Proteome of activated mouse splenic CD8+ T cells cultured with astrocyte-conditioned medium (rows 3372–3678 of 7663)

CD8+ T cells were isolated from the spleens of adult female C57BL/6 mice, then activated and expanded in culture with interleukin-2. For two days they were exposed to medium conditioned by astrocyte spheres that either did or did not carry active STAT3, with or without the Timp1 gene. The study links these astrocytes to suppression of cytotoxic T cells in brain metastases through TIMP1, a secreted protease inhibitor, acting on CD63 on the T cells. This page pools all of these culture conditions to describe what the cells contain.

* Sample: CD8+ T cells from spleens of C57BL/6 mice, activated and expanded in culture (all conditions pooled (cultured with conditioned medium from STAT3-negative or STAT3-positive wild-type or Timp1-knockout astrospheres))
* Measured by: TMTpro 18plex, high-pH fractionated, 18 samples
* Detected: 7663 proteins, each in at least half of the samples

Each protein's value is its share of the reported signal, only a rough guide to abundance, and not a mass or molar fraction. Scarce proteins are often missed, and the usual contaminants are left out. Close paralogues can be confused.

Tbc1d2b (TBC1 domain family member 2B): 81 ppm; Brcc3 (Lys-63-specific deubiquitinase BRCC36): 81 ppm; Acp6 (Lysophosphatidic acid phosphatase type 6): 81 ppm; Surf4 (Surfeit locus protein 4): 81 ppm; Cfap36 (Cilia- and flagella-associated protein 36): 81 ppm; Dhcr24 (Delta(24)-sterol reductase): 80 ppm; Mpdz (Multiple PDZ domain protein): 80 ppm; Prkaca (cAMP-dependent protein kinase catalytic subunit alpha): 80 ppm; Fut8 (Alpha-(1,6)-fucosyltransferase): 80 ppm; Syf2 (Pre-mRNA-splicing factor SYF2): 80 ppm.
Tox4 (TOX high mobility group box family member 4): 80 ppm; Dag1 (Dystroglycan 1): 80 ppm; Khdc4 (KH homology domain-containing protein 4): 80 ppm; Stx4 (Syntaxin-4): 80 ppm; Sco1 (Protein SCO1 homolog, mitochondrial): 80 ppm; Ehbp1l1 (EH domain-binding protein 1-like protein 1): 80 ppm; Wdfy1 (WD repeat and FYVE domain-containing protein 1): 80 ppm; Rmdn1 (Regulator of microtubule dynamics protein 1): 80 ppm; Dnajc19 (Mitochondrial import inner membrane translocase subunit TIM14): 80 ppm; Cd3e (T-cell surface glycoprotein CD3 epsilon chain): 80 ppm.
Copz1 (Coatomer subunit zeta-1): 80 ppm; Armt1 (Damage-control phosphatase ARMT1): 80 ppm; Pex1 (Peroxisomal ATPase PEX1): 80 ppm; Smndc1 (Survival of motor neuron-related-splicing factor 30): 80 ppm; Cox6b1 (Cytochrome c oxidase subunit 6B1): 80 ppm; Gsk3b (Glycogen synthase kinase-3 beta): 80 ppm; Nubp2 (Cytosolic Fe-S cluster assembly factor NUBP2): 80 ppm; Brip1 (Fanconi anemia group J protein homolog): 80 ppm; Sec11a (Signal peptidase complex catalytic subunit SEC11A): 80 ppm; Basp1 (Brain acid soluble protein 1): 80 ppm.
Necap1 (Adaptin ear-binding coat-associated protein 1): 80 ppm; Fam162a (Protein FAM162A): 80 ppm; Sec14l2 (SEC14-like protein 2): 80 ppm; Qki (KH domain-containing RNA-binding protein QKI): 80 ppm; Mpi (Mannose-6-phosphate isomerase): 80 ppm; Eef1e1 (Eukaryotic translation elongation factor 1 epsilon-1): 79 ppm; Urod (Uroporphyrinogen decarboxylase): 79 ppm; Efr3a (Protein EFR3 homolog A): 79 ppm; Tigar (Fructose-2,6-bisphosphatase TIGAR): 79 ppm; Mrpl55 (Large ribosomal subunit protein mL55): 79 ppm.
Pld3 (5'-3' exonuclease PLD3): 79 ppm; Wdr91 (WD repeat-containing protein 91): 79 ppm; Slc25a17 (Peroxisomal membrane protein PMP34): 79 ppm; Chek1 (Serine/threonine-protein kinase Chk1): 79 ppm; Man1a2 (Mannosyl-oligosaccharide 1,2-alpha-mannosidase IB): 79 ppm; Skic8 (Superkiller complex protein 8): 79 ppm; Rab35 (Ras-related protein Rab-35): 79 ppm; Mepce (7SK snRNA methylphosphate capping enzyme): 79 ppm; Nup35 (Nucleoporin NUP35): 79 ppm; Scaf1 (Splicing factor, arginine/serine-rich 19): 79 ppm.
Mark3 (MAP/microtubule affinity-regulating kinase 3): 79 ppm; Cep250 (Centrosome-associated protein CEP250): 79 ppm; Iqsec1 (IQ motif and SEC7 domain-containing protein 1): 79 ppm; Arpin (Arpin): 79 ppm; Acat2 (Acetyl-CoA acetyltransferase, cytosolic): 79 ppm; Ciao1 (Probable cytosolic iron-sulfur protein assembly protein CIAO1): 79 ppm; Renbp (N-acylglucosamine 2-epimerase): 79 ppm; Alcam (CD166 antigen): 79 ppm; Casp12 (Caspase-12): 79 ppm; Pbdc1 (Protein PBDC1): 79 ppm.
Sap30bp (SAP30-binding protein): 79 ppm; Scd2 (Stearoyl-CoA desaturase 2): 79 ppm; Atg3 (Ubiquitin-like-conjugating enzyme ATG3): 79 ppm; Mrpl18 (Large ribosomal subunit protein uL18m): 79 ppm; Mcts1 (Malignant T-cell-amplified sequence 1): 79 ppm; Kpna6 (Importin subunit alpha-7): 79 ppm; Exog (Nuclease EXOG, mitochondrial): 79 ppm; Nsrp1 (Nuclear speckle splicing regulatory protein 1): 79 ppm; Atpaf1 (ATP synthase mitochondrial F1 complex assembly factor 1): 79 ppm; Glmn (Glomulin): 79 ppm.
Hspa13 (Heat shock 70 kDa protein 13): 79 ppm; Wac (WW domain-containing adapter protein with coiled-coil): 79 ppm; Pex3 (Peroxisomal biogenesis factor 3): 78 ppm; Raph1 (Ras association (RalGDS/AF-6) and pleckstrin homology domains 1): 78 ppm; Haus4 (HAUS augmin-like complex subunit 4): 78 ppm; Optn (Optineurin): 78 ppm; Pms1 (PMS1 homolog 1, mismatch repair system component): 78 ppm; Polr1c (DNA-directed RNA polymerases I and III subunit RPAC1): 78 ppm; Zfp36l2 (mRNA decay activator protein ZFP36L2): 78 ppm; Ints12 (Integrator complex subunit 12): 78 ppm.
Tor2a (Torsin-2A): 78 ppm; Pom121 (Nuclear envelope pore membrane protein POM 121): 78 ppm; Baz2a (Bromodomain adjacent to zinc finger domain protein 2A): 78 ppm; Mrpl48 (Large ribosomal subunit protein mL48): 78 ppm; Fbxo22 (F-box only protein 22): 78 ppm; Clpp (ATP-dependent Clp protease proteolytic subunit, mitochondrial): 78 ppm; Atp13a3 (Polyamine-transporting ATPase 13A3): 78 ppm; Ppfibp2 (Liprin-beta-2): 78 ppm; Ap4e1 (AP-4 complex subunit epsilon-1): 78 ppm; Mtg1 (Mitochondrial ribosome-associated GTPase 1): 78 ppm.
Abraxas2 (BRISC complex subunit Abraxas 2): 78 ppm; Rassf5 (Ras association domain-containing protein 5): 78 ppm; Rpl37a (Large ribosomal subunit protein eL43): 78 ppm; Nolc1 (Nucleolar and coiled-body phosphoprotein 1): 78 ppm; Ecd (Protein ecdysoneless homolog): 78 ppm; Sumf2 (Inactive C-alpha-formylglycine-generating enzyme 2): 78 ppm; Rabgef1 (Rab5 GDP/GTP exchange factor): 78 ppm; Kif3a (Kinesin-like protein KIF3A): 78 ppm; Rabl3 (Rab-like protein 3): 78 ppm; Clec2d (C-type lectin domain family 2 member D): 78 ppm.
Ndufs6 (NADH dehydrogenase [ubiquinone] iron-sulfur protein 6, mitochondrial): 77 ppm; Dcakd (Dephospho-CoA kinase domain-containing protein): 77 ppm; Eomes (Eomesodermin homolog): 77 ppm; Crip1 (Cysteine-rich protein 1): 77 ppm; Dpm1 (Dolichol-phosphate mannosyltransferase subunit 1): 77 ppm; Lpcat3 (Lysophospholipid acyltransferase 5): 77 ppm; Ppig (Peptidyl-prolyl cis-trans isomerase G): 77 ppm; Mrps16 (Small ribosomal subunit protein bS16m): 77 ppm; Dgkz (Diacylglycerol kinase zeta): 77 ppm; Psmg2 (Proteasome assembly chaperone 2): 77 ppm.
Strn4 (Striatin-4): 77 ppm; Agpat5 (1-acyl-sn-glycerol-3-phosphate acyltransferase epsilon): 77 ppm; Vac14 (Protein VAC14 homolog): 77 ppm; Enpp4 (Bis(5'-adenosyl)-triphosphatase enpp4): 77 ppm; Paox (Peroxisomal N(1)-acetyl-spermine/spermidine oxidase): 77 ppm; Fdx1 (Adrenodoxin, mitochondrial): 77 ppm; Ccnh (Cyclin-H): 77 ppm; Slc30a7 (Zinc transporter 7): 77 ppm; Pycard (Apoptosis-associated speck-like protein containing a CARD): 77 ppm; Tst (Thiosulfate sulfurtransferase): 77 ppm.
Acbd6 (Acyl-CoA-binding domain-containing protein 6): 77 ppm; Mak16 (Protein MAK16 homolog): 77 ppm; Vps16 (Vacuolar protein sorting-associated protein 16 homolog): 76 ppm; Tma7 (Translation machinery-associated protein 7): 76 ppm; Dhps (Deoxyhypusine synthase): 76 ppm; Camkk2 (Calcium/calmodulin-dependent protein kinase kinase 2): 76 ppm; Stk3 (Serine/threonine-protein kinase 3): 76 ppm; Fam107b (Protein FAM107B): 76 ppm; Nadk2 (NAD kinase 2, mitochondrial): 76 ppm; Fyco1 (FYVE and coiled-coil domain-containing protein 1): 76 ppm.
Znf830 (Zinc finger protein 830): 76 ppm; Zfp292 (Zinc finger protein 292): 76 ppm; Dync1li2 (Cytoplasmic dynein 1 light intermediate chain 2): 76 ppm; Sms (Spermine synthase): 76 ppm; Eipr1 (EARP and GARP complex-interacting protein 1): 76 ppm; Hagh (Hydroxyacylglutathione hydrolase, mitochondrial): 76 ppm; Sdcbp (Syntenin-1): 76 ppm; Grwd1 (Glutamate-rich WD repeat-containing protein 1): 76 ppm; Ckap2 (Cytoskeleton-associated protein 2): 76 ppm; Ctsw (Cathepsin W): 76 ppm.
Trbc1 (T-cell receptor beta-1 chain C region): 76 ppm; Ptp4a2 (Protein tyrosine phosphatase type IVA 2): 76 ppm; Mier1 (Mesoderm induction early response protein 1): 76 ppm; Tshz1 (Teashirt homolog 1): 76 ppm; Pfdn2 (Prefoldin subunit 2): 76 ppm; Hsd17b10 (3-hydroxyacyl-CoA dehydrogenase type-2): 76 ppm; Trim16 (Tripartite motif-containing protein 16): 76 ppm; Ddx49 (Probable ATP-dependent RNA helicase DDX49): 76 ppm; Tubgcp3 (Gamma-tubulin complex component 3): 76 ppm; Casp6 (Caspase-6): 76 ppm.
Tom1l2 (TOM1-like protein 2): 76 ppm; Nfx1 (Transcriptional repressor NF-X1): 76 ppm; Rheb (GTP-binding protein Rheb): 76 ppm; Pmvk (Phosphomevalonate kinase): 76 ppm; Dera (Deoxyribose-phosphate aldolase): 75 ppm; Dennd4b (DENN domain-containing protein 4B): 75 ppm; Tmem245 (Transmembrane protein 245): 75 ppm; Abcb1a (ATP-dependent translocase ABCB1): 75 ppm; Zfx (Zinc finger X-chromosomal protein): 75 ppm; Gtf2h1 (General transcription factor IIH subunit 1): 75 ppm.
Pofut1 (GDP-fucose protein O-fucosyltransferase 1): 75 ppm; Marf1 (Meiosis regulator and mRNA stability factor 1): 75 ppm; Ndrg2 (Protein NDRG2): 75 ppm; Kif16b (Kinesin-like protein KIF16B): 75 ppm; Parp2 (Poly [ADP-ribose] polymerase 2): 75 ppm; Vezf1 (Vascular endothelial zinc finger 1): 75 ppm; Zfp62 (Zinc finger protein 62): 75 ppm; Hmgcl (Hydroxymethylglutaryl-CoA lyase, mitochondrial): 75 ppm; Ppt1 (Palmitoyl-protein thioesterase 1): 75 ppm; Coq3 (Ubiquinone biosynthesis O-methyltransferase, mitochondrial): 75 ppm.
Mindy3 (Ubiquitin carboxyl-terminal hydrolase MINDY-3): 75 ppm; Ctss (Cathepsin S): 75 ppm; Fyttd1 (UAP56-interacting factor): 75 ppm; Smg8 (Nonsense-mediated mRNA decay factor SMG8): 75 ppm; Ttc5 (Tetratricopeptide repeat protein 5): 75 ppm; Fhip2a (FHF complex subunit HOOK interacting protein 2A): 75 ppm; Piezo1 (Piezo-type mechanosensitive ion channel component 1): 75 ppm; Riok2 (Serine/threonine-protein kinase RIO2): 75 ppm; Sod2 (Superoxide dismutase [Mn], mitochondrial): 75 ppm; Spout1 (28S rRNA (uridine-N(3))-methyltransferase): 75 ppm.
Traf3ip3 (TRAF3-interacting JNK-activating modulator): 75 ppm; Ncoa3 (Nuclear receptor coactivator 3): 75 ppm; Prkcb (Protein kinase C beta type): 75 ppm; Suox (Sulfite oxidase, mitochondrial): 75 ppm; Naxe (NAD(P)H-hydrate epimerase): 75 ppm; Mnat1 (CDK-activating kinase assembly factor MAT1): 75 ppm; Hsd11b1 (11-beta-hydroxysteroid dehydrogenase 1): 75 ppm; Adh7 (All-trans-retinol dehydrogenase [NAD(+)] ADH7): 75 ppm; Poglut1 (Protein O-glucosyltransferase 1): 74 ppm; Ncaph2 (Condensin-2 complex subunit H2): 74 ppm.
Map3k7 (Mitogen-activated protein kinase kinase kinase 7): 74 ppm; Cpne2 (Copine-2): 74 ppm; Usp16 (Ubiquitin carboxyl-terminal hydrolase 16): 74 ppm; Cgas (Cyclic GMP-AMP synthase): 74 ppm; Syap1 (Synapse-associated protein 1): 74 ppm; Phf2 (Lysine-specific demethylase PHF2): 74 ppm; Gzmg (Granzyme G): 74 ppm; Etnk1 (Ethanolamine kinase 1): 74 ppm; Nol7 (U3 small nucleolar RNA-associated protein NOL7): 74 ppm; Drosha (Ribonuclease 3): 74 ppm.
Sephs1 (Selenide, water dikinase 1): 74 ppm; Cnpy4 (Protein canopy homolog 4): 74 ppm; Rtn4ip1 (NAD(P)H oxidoreductase RTN4IP1, mitochondrial): 74 ppm; Trim35 (E3 ubiquitin-protein ligase TRIM35): 74 ppm; Npc1 (NPC intracellular cholesterol transporter 1): 74 ppm; Cd84 (SLAM family member 5): 74 ppm; Znhit6 (Box C/D snoRNA protein 1): 74 ppm; Mphosph8 (M-phase phosphoprotein 8): 74 ppm; Nfatc1 (Nuclear factor of activated T-cells, cytoplasmic 1): 74 ppm; Cdk5rap1 (Mitochondrial tRNA methylthiotransferase CDK5RAP1): 74 ppm.
Kdm5c (Lysine-specific demethylase 5C): 74 ppm; Upp1 (Uridine phosphorylase 1): 74 ppm; Mtmr6 (Phosphatidylinositol-3,5-bisphosphate 3-phosphatase MTMR6): 74 ppm; Q9CYI0 (Protein Njmu-R1): 74 ppm; Dgka (Diacylglycerol kinase alpha): 74 ppm; Abt1 (Activator of basal transcription 1): 74 ppm; Daxx (Death domain-associated protein 6): 74 ppm; Cwf19l2 (CWF19-like protein 2): 74 ppm; Hectd3 (E3 ubiquitin-protein ligase HECTD3): 73 ppm; Telo2 (Telomere length regulation protein TEL2 homolog): 73 ppm.
Chd3 (Chromodomain helicase DNA binding protein 3): 73 ppm; Ggct (Gamma-glutamylcyclotransferase): 73 ppm; Mtmr1 (Phosphatidylinositol-3-phosphate phosphatase MTMR1): 73 ppm; Camsap1 (Calmodulin-regulated spectrin-associated protein 1): 73 ppm; Nit1 (Deaminated glutathione amidase): 73 ppm; Ndufs7 (NADH dehydrogenase [ubiquinone] iron-sulfur protein 7, mitochondrial): 73 ppm; Clip2 (CAP-Gly domain-containing linker protein 2): 73 ppm; Psmd4 (26S proteasome non-ATPase regulatory subunit 4): 73 ppm; Tatdn1 (Deoxyribonuclease TATDN1): 73 ppm; Tmem165 (Putative divalent cation/proton antiporter TMEM165): 73 ppm.
Nelfa (Negative elongation factor A): 73 ppm; Cybc1 (Cytochrome b-245 chaperone 1): 73 ppm; Mrps18b (Small ribosomal subunit protein mS40): 73 ppm; Pdcd6 (Programmed cell death protein 6): 73 ppm; Rdh11 (Retinol dehydrogenase 11): 73 ppm; Garre1 (Granule associated Rac and RHOG effector 1): 73 ppm; Ccdc12 (Coiled-coil domain-containing protein 12): 73 ppm; Slc29a1 (Equilibrative nucleoside transporter 1): 73 ppm; Nudt16l1 (Tudor-interacting repair regulator protein): 73 ppm; Aldh5a1 (Succinate-semialdehyde dehydrogenase, mitochondrial): 73 ppm.
Abi3 (ABI gene family member 3): 73 ppm; Tapt1 (Transmembrane anterior posterior transformation protein 1): 73 ppm; Nr3c1 (Glucocorticoid receptor): 73 ppm; Fam177a1 (Protein FAM177A1): 73 ppm; Zfyve16 (Zinc finger FYVE domain-containing protein 16): 73 ppm; Tbc1d8b (TBC1 domain family member 8B): 73 ppm; Diaph2 (Protein diaphanous homolog 2): 73 ppm; Trappc3 (Trafficking protein particle complex subunit 3): 73 ppm; Mtpap (Poly(A) RNA polymerase, mitochondrial): 73 ppm; Polr3b (DNA-directed RNA polymerase III subunit RPC2): 73 ppm.
Scamp3 (Secretory carrier-associated membrane protein 3): 73 ppm; Surf1 (Surfeit locus protein 1): 73 ppm; Nipsnap3b (Protein NipSnap homolog 3B): 73 ppm; Kif18b (Kinesin-like protein KIF18B): 73 ppm; Dnttip1 (Deoxynucleotidyltransferase terminal-interacting protein 1): 72 ppm; Txn (Thioredoxin): 72 ppm; Ubfd1 (Ubiquitin domain-containing protein UBFD1): 72 ppm; Zc3h4 (Zinc finger CCCH domain-containing protein 4): 72 ppm; Arhgap15 (Rho GTPase-activating protein 15): 72 ppm; Suv39h1 (Histone-lysine N-methyltransferase SUV39H1): 72 ppm.
Tbc1d22a (TBC1 domain family member 22A): 72 ppm; Tbc1d13 (TBC1 domain family member 13): 72 ppm; Fastkd2 (FAST kinase domain-containing protein 2, mitochondrial): 72 ppm; Fuca2 (Plasma alpha-L-fucosidase): 72 ppm; Txnrd3 (Thioredoxin reductase 3): 72 ppm; Spg21 (Maspardin): 72 ppm; Ifrd1 (Interferon-related developmental regulator 1): 72 ppm; Pros1 (Vitamin K-dependent protein S): 72 ppm; Nelfcd (Negative elongation factor D): 72 ppm; Ndufa5 (NADH dehydrogenase [ubiquinone] 1 alpha subcomplex subunit 5): 72 ppm.
Ttc21b (Tetratricopeptide repeat protein 21B): 72 ppm; Zbtb48 (Zinc finger and BTB domain-containing protein 48): 72 ppm; Ralgapa1 (Ral GTPase-activating protein subunit alpha-1): 72 ppm; Uaca (Uveal autoantigen with coiled-coil domains and ankyrin repeats): 72 ppm; Adgrl2 (Adhesion G protein-coupled receptor L2): 72 ppm; Ralgapb (Ral GTPase-activating protein subunit beta): 72 ppm; Wbp4 (WW domain-binding protein 4): 72 ppm; Rad23a (UV excision repair protein RAD23 homolog A): 72 ppm; Foxp1 (Forkhead box protein P1): 72 ppm; B3galt6 (Beta-1,3-galactosyltransferase 6): 72 ppm.
H2-L (H-2 class I histocompatibility antigen, L-D alpha chain): 72 ppm; Rb1 (Retinoblastoma-associated protein): 72 ppm; Vars2 (Valine--tRNA ligase, mitochondrial): 72 ppm; Jmjd6 (Bifunctional arginine demethylase and lysyl-hydroxylase JMJD6): 72 ppm; Slc25a40 (Mitochondrial glutathione transporter SLC25A40): 72 ppm; Fndc3b (Fibronectin type III domain-containing protein 3B): 72 ppm; Pphln1 (Periphilin-1): 72 ppm; Smap1 (Stromal membrane-associated protein 1): 72 ppm; Cnnm4 (Metal transporter CNNM4): 71 ppm; Pfdn4 (Prefoldin subunit 4): 71 ppm.
Pym1 (Partner of Y14 and mago): 71 ppm; Nsmaf (Protein FAN): 71 ppm; Abitram (Protein Abitram): 71 ppm; Arfgap1 (ADP-ribosylation factor GTPase-activating protein 1): 71 ppm; Rassf1 (Ras association domain-containing protein 1): 71 ppm; Tmco1 (Calcium load-activated calcium channel): 71 ppm; Helz (Probable helicase with zinc finger domain): 71 ppm; Spcs3 (Signal peptidase complex subunit 3): 71 ppm; Slc4a7 (Sodium bicarbonate cotransporter 3): 71 ppm; Mrpl33 (Large ribosomal subunit protein bL33m): 71 ppm.
Ogfod1 (Prolyl 3-hydroxylase OGFOD1): 71 ppm; Dcaf5 (DDB1- and CUL4-associated factor 5): 71 ppm; Chmp3 (Charged multivesicular body protein 3): 71 ppm; Czib (CXXC motif containing zinc binding protein): 71 ppm; Dsp (Desmoplakin): 71 ppm; Ahsa2 (Activator of 90 kDa heat shock protein ATPase homolog 2): 71 ppm; Nde1 (Nuclear distribution protein nudE homolog 1): 71 ppm.